A0A286ZXI4, Ig-like domain-containing protein in Sus scrofa

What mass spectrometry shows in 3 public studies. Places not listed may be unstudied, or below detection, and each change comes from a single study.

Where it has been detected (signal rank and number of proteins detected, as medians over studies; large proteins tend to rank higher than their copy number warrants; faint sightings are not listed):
* skeletal muscle	#350 of 780 (1 study)
* fermented sausage (Sus scrofa with Lactococcus lactis)	#790 of 1900 (1 study)
* skeletal muscle	#1100 of 3000 (1 study)